# Homo sapiens CAMK1 (Calcium/calmodulin-dependent protein kinase type 1) (entries 1 to 171 of 342)

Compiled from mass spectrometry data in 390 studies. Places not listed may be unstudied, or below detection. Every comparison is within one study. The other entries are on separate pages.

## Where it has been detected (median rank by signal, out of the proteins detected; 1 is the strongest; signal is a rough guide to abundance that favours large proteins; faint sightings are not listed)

  THP-1 cells (Homo sapiens with Mycobacterium marinum) — rank 380 of 3100 (1 study)
  platelets — rank 470 of 3100 (7 studies, 380 to 1800)
  dentate gyrus — rank 630 of 4900 (1 study)
  blood platelets — rank 520 of 2600 (4 studies, 240 to 620)
  white matter — rank 920 of 6900 (1 study)
  microglia — rank 960 of 7200 (1 study)
  cultured adipocytes — rank 960 of 6000 (1 study)
  adrenal gland — rank 1200 of 6300 (3 studies, 1100 to 2300)
  peripheral blood mononuclear cells — rank 1300 of 6500 (2 studies, 560 to 2000)
  iPSC-derived microglia — rank 1200 of 4800 (4 studies, 780 to 1400)
  THP-1 macrophages — rank 1200 of 4800 (8 studies, middle half 930 to 1800)
  premotor cortex — rank 1100 of 3700 (1 study)
  MRC-5 cells (Homo sapiens with Simian adenovirus Y25 with Severe acute respiratory syndrome coronavirus 2) — rank 1400 of 5900 (1 study)
  adipocytes — rank 1100 of 3700 (2 studies, 820 to 1400)
  temporal cortex — rank 1300 of 4800 (2 studies, 600 to 2000)
  circulating osteoprogenitor cells — rank 1000 of 2900 (1 study)
  dental pulp stem cells — rank 1300 of 4400 (1 study)
  MRC-5 cells — rank 1500 of 5900 (1 study)
  monocyte-derived macrophages — rank 1500 of 5700 (7 studies, 660 to 1900)
  hippocampal graft (Homo sapiens with Mus musculus) — rank 1800 of 7600 (1 study)
  olfactory bulb — rank 1100 of 2700 (1 study)
  iPSC-derived macrophages — rank 1400 of 4500 (4 studies, 1200 to 3900)
  cancer-associated fibroblasts — rank 1700 of 6700 (2 studies, 1200 to 2200)
  sperm — rank 1400 of 4500 (6 studies, 860 to 3100)
  soleus muscle — rank 1600 of 5800 (1 study)
  occipital cortex — rank 1300 of 3800 (1 study)
  THP-1 macrophages (Homo sapiens with Vaccinia virus) — rank 1900 of 7200 (1 study)
  VCaP cells — rank 1800 of 6300 (2 studies, 1300 to 2200)
  subcutaneous adipose tissue — rank 1300 of 3100 (4 studies, 1100 to 2600)
  CD8+ T cells — rank 1300 of 2900 (1 study)
  substantia nigra — rank 1700 of 5000 (2 studies, 1500 to 1900)
  tumor-associated macrophages — rank 1700 of 4700 (2 studies, 1500 to 1800)
  LM2 cells — rank 2100 of 7400 (1 study)
  appendix — rank 1100 of 2000 (1 study)
  frontal cortex — rank 1600 of 3700 (3 studies, 1400 to 1600)
  NCI-H660 cells — rank 2600 of 9500 (1 study)
  synovial fibroblasts — rank 2100 of 6000 (1 study)
  temporal lobe — rank 1700 of 3800 (1 study)
  PLB-985 cells — rank 2100 of 5900 (1 study)
  amygdala — rank 1100 of 1700 (1 study)
  macrophages — rank 1700 of 3900 (1 study)
  monocyte-derived dendritic cells — rank 1300 of 2100 (1 study)
  THP-1 cells — rank 2100 of 5900 (13 studies, middle half 1200 to 2700)
  skin-derived mast cells — rank 1800 of 4100 (1 study)
  Expi293F cells — rank 1700 of 3400 (1 study)
  Mono-Mac-6 cells — rank 2300 of 6000 (1 study)
  1321N1 cells — rank 3100 of 11000 (1 study)
  LNCaP cells — rank 2400 of 6600 (3 studies, 2100 to 3900)
  parietal cortex — rank 1800 of 3700 (1 study)
  visceral adipose tissue — rank 1400 of 2300 (3 studies, 1100 to 1600)
  prefrontal cortex — rank 2800 of 8500 (1 study)
  cortical plate — rank 1500 of 2600 (1 study)
  umbilical vein endothelial cells — rank 2500 of 6500 (1 study)
  medulla oblongata — rank 1700 of 2900 (1 study)
  Flp-In 293 cells — rank 2700 of 7700 (1 study)
  CA1 region of hippocampus — rank 2300 of 5300 (1 study)
  MM6 cells — rank 2400 of 5900 (1 study)
  colorectal tumor — rank 3200 of 10000 (1 study)
  BT40 cells — rank 2200 of 4600 (1 study)
  hepatocytes — rank 2100 of 4300 (4 studies, 2000 to 2700)
  entorhinal cortex — rank 2300 of 4800 (1 study)
  WI-38 cells — rank 1600 of 2500 (1 study)
  OCI-AML2 cells — rank 2400 of 5200 (2 studies, 2200 to 2600)
  lung tumor — rank 2600 of 5900 (2 studies, 2300 to 2900)
  RKO cells — rank 2800 of 7000 (5 studies, 1700 to 4400)
  hippocampus — rank 2300 of 4800 (3 studies, 2000 to 2400)
  mitral valve — rank 1800 of 3000 (1 study)
  HMEC-1 cells — rank 2000 of 3300 (1 study)
  brain — rank 2400 of 4900 (4 studies, 970 to 2700)
  perirhinal cortex — rank 2400 of 4900 (1 study)
  vertebra bone marrow — rank 2500 of 5400 (1 study)
  bone marrow mesenchymal stromal cells — rank 2700 of 5800 (1 study)
  breast — rank 3000 of 7300 (1 study)
  HEK293 cells — rank 2800 of 6500 (34 studies, middle half 2200 to 3400)
  cerebral cortex — rank 2600 of 5500 (2 studies, 2400 to 2800)
  293T cells — rank 3100 of 7600 (1 study)
  293T cells (Homo sapiens with Severe acute respiratory syndrome coronavirus 2) — rank 3100 of 7600 (1 study)
  mature monocyte-derived dendritic cells (Homo sapiens with human herpesvirus 1) — rank 2200 of 3800 (1 study)
  cerebral organoids — rank 2700 of 6100 (2 studies, 1600 to 3900)
  MIA PaCa-2 cells — rank 2800 of 6100 (3 studies, 2000 to 3000)
  OVCAR-8 cells — rank 2800 of 6000 (1 study)
  Huh7 cells (Homo sapiens with Severe acute respiratory syndrome coronavirus 2) — rank 3200 of 7600 (1 study)
  OCI-AML3 cells — rank 2400 of 4300 (3 studies, 2200 to 3100)
  brown adipocytes — rank 2000 of 3100 (1 study)
  monocyte-derived mature dendritic cells — rank 2300 of 3900 (1 study)
  dermal microvascular endothelial cells — rank 3000 of 6700 (2 studies, 2900 to 3100)
  liver spheroids — rank 2900 of 5900 (1 study)
  PC-3 cells — rank 3000 of 6600 (6 studies, 2500 to 3400)
  neutrophils — rank 2600 of 5000 (1 study)
  middle temporal gyrus — rank 2100 of 3200 (1 study)
  glioblastoma — rank 3400 of 8300 (2 studies, 3100 to 3800)
  liver — rank 2600 of 4900 (11 studies, middle half 2200 to 3100)
  Huh7 cells (Homo sapiens with MERS coronavirus) — rank 3100 of 6900 (1 study)
  HEK293T cells — rank 2900 of 5700 (23 studies, middle half 2000 to 3600)
  retinal pigment epithelium — rank 3200 of 7100 (1 study)
  T-REx-293 cells — rank 3200 of 7100 (2 studies, 2800 to 3700)
  monocyte-derived mature dendritic cells (Homo sapiens with Human alphaherpesvirus 1) — rank 2400 of 3900 (1 study)
  HepG2 cells — rank 3400 of 7800 (12 studies, middle half 3100 to 4600)
  OV81.2 cells — rank 3300 of 7200 (1 study)
  cardiac fibroblasts — rank 2400 of 3900 (1 study)
  fibroblasts (Homo sapiens with human cytomegalovirus) — rank 3200 of 6600 (1 study)
  skin fibroblasts — rank 2900 of 5700 (3 studies, 2200 to 5300)
  aortic valve — rank 2400 of 3800 (1 study)
  Ewing sarcoma xenograft tumors (Homo sapiens with Mus musculus) — rank 2900 of 5600 (1 study)
  mature monocyte-derived dendritic cells (Homo sapiens with human herpesvirus 2) — rank 2400 of 3800 (1 study)
  HEK293 Flp-In cells — rank 3600 of 8400 (1 study)
  femoral artery — rank 2400 of 3600 (1 study)
  EA.hy926 cells — rank 3500 of 7900 (2 studies, 3300 to 3700)
  ARPE-19 cells — rank 3200 of 6600 (2 studies, 2700 to 3700)
  MOLM-13 cells — rank 3500 of 7600 (2 studies, 3200 to 3700)
  sensorimotor cortex — rank 2200 of 3200 (1 study)
  HFFF-TERT fibroblasts (Homo sapiens with human cytomegalovirus) — rank 3000 of 5800 (1 study)
  colon — rank 2600 of 4400 (3 studies, 1300 to 4400)
  AML cells — rank 3200 of 6600 (1 study)
  SNU-387 cells — rank 3200 of 6300 (2 studies, 2500 to 3800)
  monocyte-derived mature dendritic cells (Homo sapiens with Human alphaherpesvirus 2) — rank 2500 of 3900 (1 study)
  LS180 cells — rank 4200 of 11000 (1 study)
  aortic endothelial cells — rank 3800 of 8600 (1 study)
  HFF-1 cells — rank 3400 of 7200 (2 studies, 3400 to 3500)
  ovarian tumor — rank 3800 of 8900 (1 study)
  Huh7 cells — rank 3600 of 7900 (6 studies, 2300 to 4800)
  kidney tubulointerstitium — rank 3400 of 6800 (1 study)
  thoracic aorta — rank 3400 of 6800 (1 study)
  DU145 cells — rank 3300 of 6200 (2 studies, 3000 to 3500)
  U-937 cells — rank 3000 of 5100 (2 studies, 2500 to 3400)
  NB4 cells — rank 3200 of 6000 (1 study)
  mature monocyte-derived dendritic cells — rank 2600 of 3800 (1 study)
  U1 cells (Homo sapiens with Human immunodeficiency virus 1) — rank 3300 of 6400 (1 study)
  midbrain organoids — rank 3300 of 6300 (1 study)
  THP-1 cells (Homo sapiens with Semliki Forest virus) — rank 3000 of 4900 (1 study)
  NCI-H2030 cells — rank 3700 of 7900 (1 study)
  Huh7 xenograft tumor (Homo sapiens with Mus musculus) — rank 2800 of 4400 (1 study)
  lung endothelial cells — rank 3900 of 8500 (1 study)
  HCCLM3 cells — rank 3200 of 5800 (1 study)
  transplanted colon organoids — rank 3500 of 6700 (1 study)
  BJ-5ta cells — rank 3400 of 6400 (1 study)
  hTERT RPE-1 cells — rank 3700 of 7800 (2 studies, 3500 to 4000)
  Hs 578T cells — rank 3100 of 5500 (1 study)
  colon organoids — rank 3700 of 7400 (1 study)
  foreskin fibroblasts — rank 2900 of 4800 (1 study)
  lymphoma cell lines — rank 4100 of 9100 (1 study)
  glioma stem cells — rank 4000 of 8500 (2 studies, 3100 to 4900)
  Huh7 cells (Homo sapiens with SARS coronavirus) — rank 3500 of 6500 (1 study)
  high-grade glioma — rank 2900 of 4600 (1 study)
  pericytes (Homo sapiens with Human immunodeficiency virus 1 with Severe acute respiratory syndrome coronavirus 2) — rank 3500 of 6500 (1 study)
  SK-MEL-147 cells — rank 3900 of 8000 (1 study)
  HUVEC — rank 4100 of 8900 (2 studies, 4100 to 4200)
  cortical organoids — rank 3400 of 6100 (1 study)
  neurons — rank 3300 of 5800 (1 study)
  U251 cells — rank 3200 of 5400 (1 study)
  testis — rank 3300 of 5700 (1 study)
  pancreas — rank 2800 of 4100 (2 studies, 1300 to 4300)
  dermal fibroblasts — rank 3400 of 5700 (4 studies, 2600 to 5800)
  iPSC-derived retinal pigment epithelium — rank 3900 of 7600 (1 study)
  A2780 cells — rank 3900 of 7600 (2 studies, 2800 to 4900)
  kidney endothelial cells — rank 4100 of 8500 (1 study)
  brain endothelial cells — rank 4100 of 8500 (1 study)
  pericytes (Homo sapiens with Severe acute respiratory syndrome coronavirus 2) — rank 3600 of 6500 (1 study)
  SW480 cells — rank 4100 of 8500 (1 study)
  endothelial colony forming cells — rank 4100 of 8300 (1 study)
  A549-ACE2 cells — rank 3200 of 5100 (1 study)
  T24 cells — rank 4000 of 7700 (2 studies, 2900 to 5000)
  cardiac endothelial cells — rank 4100 of 8400 (1 study)
  double-positive cells — rank 3400 of 5800 (1 study)
  prostate cancer cells — rank 4400 of 9600 (1 study)
  skull bone marrow — rank 3000 of 4300 (1 study)
  DLD-1 cells — rank 4400 of 9300 (2 studies, 3600 to 5200)
  LX-2 cells — rank 3900 of 7300 (2 studies)
  ME-1 cells — rank 3500 of 5800 (1 study)
  A549-ACE2 cells (Homo sapiens with Severe acute respiratory syndrome coronavirus 2) — rank 3300 of 5200 (1 study)
  urinary bladder — rank 3100 of 4600 (1 study)